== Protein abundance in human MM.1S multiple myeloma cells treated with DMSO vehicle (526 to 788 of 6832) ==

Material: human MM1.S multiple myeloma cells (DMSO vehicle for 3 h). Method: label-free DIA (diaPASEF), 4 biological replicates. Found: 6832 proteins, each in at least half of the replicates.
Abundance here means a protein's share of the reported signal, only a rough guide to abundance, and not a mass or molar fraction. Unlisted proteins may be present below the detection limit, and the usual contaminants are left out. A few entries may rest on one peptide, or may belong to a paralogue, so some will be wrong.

LAMP1 Lysosome-associated membrane glycoprotein 1 [P11279]; 420 ppm
SUCLG2 Succinate--CoA ligase [GDP-forming] subunit beta, mitochondrial [Q96I99]; 420 ppm
DNAJB11 DnaJ homolog subfamily B member 11 [Q9UBS4]; 420 ppm
BUB3 Mitotic checkpoint protein BUB3 [O43684]; 420 ppm
ATP5ME ATP synthase F(0) complex subunit e, mitochondrial [P56385]; 420 ppm
EIF3G Eukaryotic translation initiation factor 3 subunit G [O75821]; 420 ppm
GSR Glutathione reductase, mitochondrial [P00390]; 420 ppm
HAT1 Histone acetyltransferase type B catalytic subunit [O14929]; 420 ppm
ETF1 Eukaryotic peptide chain release factor subunit 1 [P62495]; 420 ppm
RPS4X Small ribosomal subunit protein eS4, X isoform [P62701]; 420 ppm
RAB7A Ras-related protein Rab-7a [P51149]; 420 ppm
CDC42 Cell division control protein 42 homolog [P60953]; 420 ppm
SF3B1 Splicing factor 3B subunit 1 [O75533]; 420 ppm
UGP2 UTP--glucose-1-phosphate uridylyltransferase [Q16851]; 420 ppm
PSMC2 26S proteasome regulatory subunit 7 [P35998]; 420 ppm
MAN2A1 Alpha-mannosidase 2 [Q16706]; 420 ppm
TXNL1 Thioredoxin-like protein 1 [O43396]; 420 ppm
IARS1 Isoleucine--tRNA ligase, cytoplasmic [P41252]; 410 ppm
ARCN1 Coatomer subunit delta [P48444]; 410 ppm
U2AF1 Splicing factor U2AF 35 kDa subunit [Q01081]; 410 ppm
IRF4 Interferon regulatory factor 4 [Q15306]; 410 ppm
HADHA Trifunctional enzyme subunit alpha, mitochondrial [P40939]; 410 ppm
UQCRFS1 Cytochrome b-c1 complex subunit Rieske, mitochondrial [P47985]; 410 ppm
PSMB2 Proteasome subunit beta type-2 [P49721]; 410 ppm
SAFB2 Scaffold attachment factor B2 [Q14151]; 410 ppm
RPL35A Large ribosomal subunit protein eL33 [P18077]; 410 ppm
AHSA1 Activator of 90 kDa heat shock protein ATPase homolog 1 [O95433]; 410 ppm
ACTL6A Actin-like protein 6A [O96019]; 410 ppm
WIPF1 WAS/WASL-interacting protein family member 1 [O43516]; 410 ppm
ME2 NAD-dependent malic enzyme, mitochondrial [P23368]; 410 ppm
SQOR Sulfide:quinone oxidoreductase, mitochondrial [Q9Y6N5]; 410 ppm
UBE2D2 Ubiquitin-conjugating enzyme E2 D2 [P62837]; 410 ppm
STT3A Dolichyl-diphosphooligosaccharide--protein glycosyltransferase subunit STT3A [P46977]; 400 ppm
PPP2R1A Serine/threonine-protein phosphatase 2A 65 kDa regulatory subunit A alpha isoform [P30153]; 400 ppm
FASN Fatty acid synthase [P49327]; 400 ppm
SON Protein SON [P18583]; 400 ppm
EPRS1 Bifunctional glutamate/proline--tRNA ligase [P07814]; 400 ppm
PEPD Xaa-Pro dipeptidase [P12955]; 400 ppm
FUS RNA-binding protein FUS [P35637]; 400 ppm
CLPTM1L Lipid scramblase CLPTM1L [Q96KA5]; 400 ppm
YWHAG 14-3-3 protein gamma [P61981]; 400 ppm
SLC1A5 Neutral amino acid transporter B(0) [Q15758]; 400 ppm
TRIM28 Transcription intermediary factor 1-beta [Q13263]; 400 ppm
NARS1 Asparagine--tRNA ligase, cytoplasmic [O43776]; 400 ppm
EIF6 Eukaryotic translation initiation factor 6 [P56537]; 400 ppm
RPA1 Replication protein A 70 kDa DNA-binding subunit [P27694]; 400 ppm
FKBP4 Peptidyl-prolyl cis-trans isomerase FKBP4 [Q02790]; 390 ppm
ANXA3 Annexin A3 [P12429]; 390 ppm
HARS1 Histidine--tRNA ligase, cytoplasmic [P12081]; 390 ppm
NDUFB10 NADH dehydrogenase [ubiquinone] 1 beta subcomplex subunit 10 [O96000]; 390 ppm
RAB5B Ras-related protein Rab-5B [P61020]; 390 ppm
ARPC2 Actin-related protein 2/3 complex subunit 2 [O15144]; 390 ppm
NDUFV2 NADH dehydrogenase [ubiquinone] flavoprotein 2, mitochondrial [P19404]; 390 ppm
GATD3 Glutamine amidotransferase-like class 1 domain-containing protein 3, mitochondrial [P0DPI2]; 390 ppm
UFD1 Ubiquitin recognition factor in ER-associated degradation protein 1 [Q92890]; 390 ppm
YBX1 Y-box-binding protein 1 [P67809]; 390 ppm
LMNB2 Lamin-B2 [Q03252]; 390 ppm
DLD Dihydrolipoyl dehydrogenase, mitochondrial [P09622]; 390 ppm
EDF1 Endothelial differentiation-related factor 1 [O60869]; 390 ppm
EIF2S3 Eukaryotic translation initiation factor 2 subunit 3 [P41091]; 390 ppm
COPA Coatomer subunit alpha [P53621]; 390 ppm
RPS9 Small ribosomal subunit protein uS4 [P46781]; 390 ppm
PRPS1 Ribose-phosphate pyrophosphokinase 1 [P60891]; 390 ppm
GFM1 Elongation factor G, mitochondrial [Q96RP9]; 380 ppm
ANP32B Acidic leucine-rich nuclear phosphoprotein 32 family member B [Q92688]; 380 ppm
YARS1 Tyrosine--tRNA ligase, cytoplasmic [P54577]; 380 ppm
BACC1 BPTF-associated chromatin complex component 1 [Q8IXM2]; 380 ppm
ARPC5 Actin-related protein 2/3 complex subunit 5 [O15511]; 380 ppm
CCT5 T-complex protein 1 subunit epsilon [P48643]; 380 ppm
PSMA1 Proteasome subunit alpha type-1 [P25786]; 380 ppm
MTHFD1 C-1-tetrahydrofolate synthase, cytoplasmic [P11586]; 380 ppm
YBX3 Y-box-binding protein 3 [P16989]; 380 ppm
CMTR1 Cap-specific mRNA (nucleoside-2'-O-)-methyltransferase 1 [Q8N1G2]; 380 ppm
EIF3A Eukaryotic translation initiation factor 3 subunit A [Q14152]; 370 ppm
SPCS2 Signal peptidase complex subunit 2 [Q15005]; 370 ppm
NDUFS2 NADH dehydrogenase [ubiquinone] iron-sulfur protein 2, mitochondrial [O75306]; 370 ppm
NANS N-acetylneuraminate-9-phosphate synthase [Q9NR45]; 370 ppm
SRSF10 Serine/arginine-rich splicing factor 10 [O75494]; 370 ppm
MAT2A S-adenosylmethionine synthase isoform type-2 [P31153]; 370 ppm
CNPY2 Protein canopy homolog 2 [Q9Y2B0]; 370 ppm
EIF2AK2 Interferon-induced, double-stranded RNA-activated protein kinase [P19525]; 370 ppm
SLC25A6 ADP/ATP translocase 3 [P12236]; 370 ppm
ARPC5L Actin-related protein 2/3 complex subunit 5-like protein [Q9BPX5]; 370 ppm
CBR1 Carbonyl reductase [NADPH] 1 [P16152]; 370 ppm
UQCRC2 Cytochrome b-c1 complex subunit 2, mitochondrial [P22695]; 370 ppm
CSK Tyrosine-protein kinase CSK [P41240]; 370 ppm
NAGK N-acetyl-D-glucosamine kinase [Q9UJ70]; 370 ppm
PSMD4 26S proteasome non-ATPase regulatory subunit 4 [P55036]; 370 ppm
TRIP13 Pachytene checkpoint protein 2 homolog [Q15645]; 370 ppm
UQCRC1 Cytochrome b-c1 complex subunit 1, mitochondrial [P31930]; 370 ppm
PSMA3 Proteasome subunit alpha type-3 [P25788]; 360 ppm
SEPTIN7 Septin-7 [Q16181]; 360 ppm
PAFAH1B1 Platelet-activating factor acetylhydrolase IB subunit beta [P43034]; 360 ppm
CSE1L Exportin-2 [P55060]; 360 ppm
HNRNPH3 Heterogeneous nuclear ribonucleoprotein H3 [P31942]; 360 ppm
MCM4 DNA replication licensing factor MCM4 [P33991]; 360 ppm
RPL36A Large ribosomal subunit protein eL42 [P83881]; 360 ppm
KPNB1 Importin subunit beta-1 [Q14974]; 360 ppm
HYDIN Hydrocephalus-inducing protein homolog [Q4G0P3]; 360 ppm
GARS1 Glycine--tRNA ligase [P41250]; 360 ppm
SERBP1 SERPINE1 mRNA-binding protein 1 [Q8NC51]; 360 ppm
PFDN2 Prefoldin subunit 2 [Q9UHV9]; 360 ppm
LYPLA1 Acyl-protein thioesterase 1 [O75608]; 360 ppm
RAD23B UV excision repair protein RAD23 homolog B [P54727]; 360 ppm
RPL21 Large ribosomal subunit protein eL21 [P46778]; 350 ppm
EIF4B Eukaryotic translation initiation factor 4B [P23588]; 350 ppm
RPL23A Large ribosomal subunit protein uL23 [P62750]; 350 ppm
RAD23A UV excision repair protein RAD23 homolog A [P54725]; 350 ppm
TPD52L2 Tumor protein D54 [O43399]; 350 ppm
CAPRIN1 Caprin-1 [Q14444]; 350 ppm
SRP14 Signal recognition particle 14 kDa protein [P37108]; 350 ppm
POTEJ POTE ankyrin domain family member J [P0CG39]; 350 ppm
DCK Deoxycytidine kinase [P27707]; 350 ppm
PTPN6 Tyrosine-protein phosphatase non-receptor type 6 [P29350]; 350 ppm
SUMO3 Small ubiquitin-related modifier 3 [P55854]; 350 ppm
CARHSP1 Calcium-regulated heat-stable protein 1 [Q9Y2V2]; 340 ppm
CTSA Lysosomal protective protein [P10619]; 340 ppm
CORO7 Coronin-7 [P57737]; 340 ppm
F11R Junctional adhesion molecule A [Q9Y624]; 340 ppm
SF3A3 Splicing factor 3A subunit 3 [Q12874]; 340 ppm
PRKAR1A cAMP-dependent protein kinase type I-alpha regulatory subunit [P10644]; 340 ppm
PFKL ATP-dependent 6-phosphofructokinase, liver type [P17858]; 340 ppm
GGH Gamma-glutamyl hydrolase [Q92820]; 340 ppm
STOML2 Stomatin-like protein 2, mitochondrial [Q9UJZ1]; 340 ppm
NPEPPS Puromycin-sensitive aminopeptidase [P55786]; 340 ppm
LONP1 Lon protease homolog, mitochondrial [P36776]; 340 ppm
UBA2 SUMO-activating enzyme subunit 2 [Q9UBT2]; 340 ppm
HDAC2 Histone deacetylase 2 [Q92769]; 340 ppm
NUTF2 Nuclear transport factor 2 [P61970]; 340 ppm
EEF1E1 Eukaryotic translation elongation factor 1 epsilon-1 [O43324]; 330 ppm
GALM Galactose mutarotase [Q96C23]; 330 ppm
MYH14 Myosin-14 [Q7Z406]; 330 ppm
SNRPA U1 small nuclear ribonucleoprotein A [P09012]; 330 ppm
SRRM2 Serine/arginine repetitive matrix protein 2 [Q9UQ35]; 330 ppm
PDXK Pyridoxal kinase [O00764]; 330 ppm
PSMB1 Proteasome subunit beta type-1 [P20618]; 330 ppm
MYH11 Myosin-11 [P35749]; 330 ppm
SFXN1 Sideroflexin-1 [Q9H9B4]; 330 ppm
HEXA Beta-hexosaminidase subunit alpha [P06865]; 330 ppm
RPS27 Small ribosomal subunit protein eS27 [P42677]; 330 ppm
GNAI2 Guanine nucleotide-binding protein G(i) subunit alpha-2 [P04899]; 330 ppm
ACSS1 Acetyl-coenzyme A synthetase 2-like, mitochondrial [Q9NUB1]; 330 ppm
HPCAL1 Hippocalcin-like protein 1 [P37235]; 330 ppm
HDLBP Vigilin [Q00341]; 330 ppm
ATP2A2 Sarcoplasmic/endoplasmic reticulum calcium ATPase 2 [P16615]; 330 ppm
PIN1 Peptidyl-prolyl cis-trans isomerase NIMA-interacting 1 [Q13526]; 330 ppm
EIF2S2 Eukaryotic translation initiation factor 2 subunit 2 [P20042]; 330 ppm
HDGFL2 Hepatoma-derived growth factor-related protein 2 [Q7Z4V5]; 330 ppm
PGM1 Phosphoglucomutase-1 [P36871]; 330 ppm
TLN1 Talin-1 [Q9Y490]; 330 ppm
SEPTIN11 Septin-11 [Q9NVA2]; 330 ppm
OLA1 Obg-like ATPase 1 [Q9NTK5]; 330 ppm
HNRNPUL1 Heterogeneous nuclear ribonucleoprotein U-like protein 1 [Q9BUJ2]; 330 ppm
SNRPE Small nuclear ribonucleoprotein E [P62304]; 320 ppm
ATP1B3 Sodium/potassium-transporting ATPase subunit beta-3 [P54709]; 320 ppm
SNX2 Sorting nexin-2 [O60749]; 320 ppm
LMNA Prelamin-A/C [P02545]; 320 ppm
EIF4G1 Eukaryotic translation initiation factor 4 gamma 1 [Q04637]; 320 ppm
EIF3J Eukaryotic translation initiation factor 3 subunit J [O75822]; 320 ppm
RAP1B Ras-related protein Rap-1b [P61224]; 320 ppm
ALDH18A1 Delta-1-pyrroline-5-carboxylate synthase [P54886]; 320 ppm
CASP3 Caspase-3 [P42574]; 320 ppm
MVP Major vault protein [Q14764]; 320 ppm
DHX15 ATP-dependent RNA helicase DHX15 [O43143]; 320 ppm
ATP5F1E/ATP5F1EP2 ATP synthase F(1) complex subunit epsilon, mitochondrial [P56381]; 320 ppm
PLEC Plectin [Q15149]; 320 ppm
EIF4E Eukaryotic translation initiation factor 4E [P06730]; 320 ppm
SAFB Scaffold attachment factor B1 [Q15424]; 320 ppm
RPS2 Small ribosomal subunit protein uS5 [P15880]; 320 ppm
UBE2M NEDD8-conjugating enzyme Ubc12 [P61081]; 320 ppm
RPS13 Small ribosomal subunit protein uS15 [P62277]; 320 ppm
DEK Protein DEK [P35659]; 320 ppm
CYRIB CYFIP-related Rac1 interactor B [Q9NUQ9]; 310 ppm
LSM8 U6 snRNA-associated Sm-like protein LSm8 [O95777]; 310 ppm
RPS17 Small ribosomal subunit protein eS17 [P08708]; 310 ppm
TOMM40 Mitochondrial import receptor subunit TOM40 homolog [O96008]; 310 ppm
EML4 Echinoderm microtubule-associated protein-like 4 [Q9HC35]; 310 ppm
MBNL1 Muscleblind-like protein 1 [Q9NR56]; 310 ppm
HSD17B4 Peroxisomal multifunctional enzyme type 2 [P51659]; 310 ppm
PPP2R1B Serine/threonine-protein phosphatase 2A 65 kDa regulatory subunit A beta isoform [P30154]; 310 ppm
PSMD14 26S proteasome non-ATPase regulatory subunit 14 [O00487]; 310 ppm
SGTA Small glutamine-rich tetratricopeptide repeat-containing protein alpha [O43765]; 310 ppm
ATP6V1B2 V-type proton ATPase subunit B, brain isoform [P21281]; 310 ppm
PPAT Amidophosphoribosyltransferase [Q06203]; 310 ppm
PSMD2 26S proteasome non-ATPase regulatory subunit 2 [Q13200]; 310 ppm
DPP3 Dipeptidyl peptidase 3 [Q9NY33]; 310 ppm
DBNL Drebrin-like protein [Q9UJU6]; 310 ppm
RBM8A RNA-binding protein 8A [Q9Y5S9]; 310 ppm
ADRM1 Proteasomal ubiquitin receptor ADRM1 [Q16186]; 310 ppm
SPCS1 Signal peptidase complex subunit 1 [Q9Y6A9]; 310 ppm
USP7 Ubiquitin carboxyl-terminal hydrolase 7 [Q93009]; 310 ppm
CLIC4 Chloride intracellular channel protein 4 [Q9Y696]; 300 ppm
DTYMK Thymidylate kinase [P23919]; 300 ppm
NSFL1C NSFL1 cofactor p47 [Q9UNZ2]; 300 ppm
SLC25A11 Mitochondrial 2-oxoglutarate/malate carrier protein [Q02978]; 300 ppm
QARS1 Glutamine--tRNA ligase [P47897]; 300 ppm
SRRT Serrate RNA effector molecule homolog [Q9BXP5]; 300 ppm
DNAJB1 DnaJ homolog subfamily B member 1 [P25685]; 300 ppm
SH3BGRL Adapter SH3BGRL [O75368]; 300 ppm
UBQLN1 Ubiquilin-1 [Q9UMX0]; 300 ppm
SEC23A Protein transport protein Sec23A [Q15436]; 300 ppm
GLRX Glutaredoxin-1 [P35754]; 300 ppm
PHGDH D-3-phosphoglycerate dehydrogenase [O43175]; 300 ppm
RPS29 Small ribosomal subunit protein uS14 [P62273]; 300 ppm
ELOB Elongin-B [Q15370]; 300 ppm
NUDC Nuclear migration protein nudC [Q9Y266]; 300 ppm
RAB1A Ras-related protein Rab-1A [P62820]; 300 ppm
TRA2A Transformer-2 protein homolog alpha [Q13595]; 300 ppm
CD47 Leukocyte surface antigen CD47 [Q08722]; 300 ppm
STK26 Serine/threonine-protein kinase 26 [Q9P289]; 300 ppm
NSUN2 RNA cytosine C(5)-methyltransferase NSUN2 [Q08J23]; 300 ppm
LBR Delta(14)-sterol reductase LBR [Q14739]; 300 ppm
ARHGAP1 Rho GTPase-activating protein 1 [Q07960]; 300 ppm
UCHL5 Ubiquitin carboxyl-terminal hydrolase isozyme L5 [Q9Y5K5]; 300 ppm
ZNF207 BUB3-interacting and GLEBS motif-containing protein ZNF207 [O43670]; 300 ppm
CADM1 Cell adhesion molecule 1 [Q9BY67]; 300 ppm
HEXB Beta-hexosaminidase subunit beta [P07686]; 300 ppm
ACLY ATP-citrate synthase [P53396]; 300 ppm
SH3GLB2 Endophilin-B2 [Q9NR46]; 300 ppm
SH3BGRL3 SH3 domain-binding glutamic acid-rich-like protein 3 [Q9H299]; 300 ppm
UQCRB Cytochrome b-c1 complex subunit 7 [P14927]; 300 ppm
LTA4H Leukotriene A-4 hydrolase [P09960]; 290 ppm
PDCD6IP Programmed cell death 6-interacting protein [Q8WUM4]; 290 ppm
ARF4 ADP-ribosylation factor 4 [P18085]; 290 ppm
BCAP31 B-cell receptor-associated protein 31 [P51572]; 290 ppm
PAK2 Serine/threonine-protein kinase PAK 2 [Q13177]; 290 ppm
API5 Apoptosis inhibitor 5 [Q9BZZ5]; 290 ppm
LRRC47 Leucine-rich repeat-containing protein 47 [Q8N1G4]; 290 ppm
PMM2 Phosphomannomutase 2 [O15305]; 290 ppm
PMVK Phosphomevalonate kinase [Q15126]; 290 ppm
NDUFA8 NADH dehydrogenase [ubiquinone] 1 alpha subcomplex subunit 8 [P51970]; 290 ppm
TUBB2A Tubulin beta-2A chain [Q13885]; 290 ppm
LRRC59 Leucine-rich repeat-containing protein 59 [Q96AG4]; 290 ppm
CNN2 Calponin-2 [Q99439]; 290 ppm
COPZ1 Coatomer subunit zeta-1 [P61923]; 290 ppm
PSMD1 26S proteasome non-ATPase regulatory subunit 1 [Q99460]; 290 ppm
GSPT1 Eukaryotic peptide chain release factor GTP-binding subunit ERF3A [P15170]; 290 ppm
CLPP ATP-dependent Clp protease proteolytic subunit, mitochondrial [Q16740]; 290 ppm
NDUFA13 NADH dehydrogenase [ubiquinone] 1 alpha subcomplex subunit 13 [Q9P0J0]; 290 ppm
GNB1 Guanine nucleotide-binding protein G(I)/G(S)/G(T) subunit beta-1 [P62873]; 290 ppm
SNRPF Small nuclear ribonucleoprotein F [P62306]; 290 ppm
SEC31A Protein transport protein Sec31A [O94979]; 290 ppm
EIF3I Eukaryotic translation initiation factor 3 subunit I [Q13347]; 290 ppm
PPIF Peptidyl-prolyl cis-trans isomerase F, mitochondrial [P30405]; 290 ppm
PGRMC2 Membrane-associated progesterone receptor component 2 [O15173]; 280 ppm
BDH1 D-beta-hydroxybutyrate dehydrogenase, mitochondrial [Q02338]; 280 ppm
RABGAP1 Rab GTPase-activating protein 1 [Q9Y3P9]; 280 ppm
VBP1 Prefoldin subunit 3 [P61758]; 280 ppm
MAPRE1 Microtubule-associated protein RP/EB family member 1 [Q15691]; 280 ppm
TBL1X F-box-like/WD repeat-containing protein TBL1X [O60907]; 280 ppm
APMAP Adipocyte plasma membrane-associated protein [Q9HDC9]; 280 ppm
RTCB RNA-splicing ligase RtcB homolog [Q9Y3I0]; 280 ppm
SAR1A Small COPII coat GTPase SAR1A [Q9NR31]; 280 ppm
NME1 Nucleoside diphosphate kinase A [P15531]; 280 ppm
COPB2 Coatomer subunit beta' [P35606]; 280 ppm
HCFC1 Host cell factor 1 [P51610]; 280 ppm
MRPS23 Small ribosomal subunit protein mS23 [Q9Y3D9]; 280 ppm
SF3A1 Splicing factor 3A subunit 1 [Q15459]; 280 ppm
RPL29 Large ribosomal subunit protein eL29 [P47914]; 280 ppm
USO1 General vesicular transport factor p115 [O60763]; 280 ppm
ATP5PB ATP synthase peripheral stalk subunit b, mitochondrial [P24539]; 280 ppm
PSMB6 Proteasome subunit beta type-6 [P28072]; 280 ppm
SEPTIN9 Septin-9 [Q9UHD8]; 280 ppm